Pcmtd1 (Protein-L-isoaspartate O-methyltransferase domain-containing protein 1) in Rattus norvegicus

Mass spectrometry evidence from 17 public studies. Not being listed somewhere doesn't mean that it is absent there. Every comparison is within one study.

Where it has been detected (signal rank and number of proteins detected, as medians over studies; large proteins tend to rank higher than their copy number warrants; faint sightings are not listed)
left ventricle — rank 2300 of 5400 (1 study)
bone marrow mesenchymal stromal cells — rank 2700 of 7300 (1 study)
heart — rank 2600 of 6400 (3 studies, 2500 to 2700)
right ventricle — rank 2600 of 5300 (1 study)
left atrium — rank 2900 of 5600 (1 study)
kidney — rank 3400 of 7600 (2 studies)
glomerulus — rank 3100 of 6200 (1 study)
right atrium — rank 3000 of 5700 (1 study)
heart left ventricle — rank 2500 of 3900 (1 study)
kidney tubules — rank 3300 of 5900 (1 study)
frontal cortex — rank 4100 of 6700 (1 study)
hippocampus — rank 5000 of 8500 (2 studies, 4600 to 5500)
INS-1E cells — rank 5700 of 10000 (1 study)
neurointermediate lobe of pituitary — rank 5400 of 7800 (1 study)

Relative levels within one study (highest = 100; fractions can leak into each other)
fractions of INS-1E cells: cytoplasm 100, whole 39, nucleus 32, membranes 15

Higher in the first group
membrane-enriched fraction of rat L6 myoblast cell line differentiated into myotubes; 3 days of differentiation vs undifferentiated myoblasts: 1.4x (n=3)
membrane-enriched fraction of rat L6 myoblast cell line differentiated into myotubes; 7-day myotubes vs undifferentiated myoblasts: 1.9x (n=3)

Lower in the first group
neonatal rat ventricular myocytes in culture; Tbx18 transduction vs GFP transduction: 1.5x (n=5)
rat alveolar macrophage NR8383 cells; iE-DAP (24 h) vs untreated: 1.8x (n=4)
spinal cord of adult Sprague-Dawley rats; cryoapplication spinal cord injury site vs intact (15 h): 2.1x (n=2)

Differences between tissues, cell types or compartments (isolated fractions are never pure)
Rattus norvegicus INS-1E cells; cytoplasm vs total lysate: 1.9x higher (n=3)
Rattus norvegicus INS-1E cells; membrane fraction vs total lysate: 3.1x lower (n=3)
heart tissue of rats; left atrium vs left ventricle: 1.7x lower (n=3)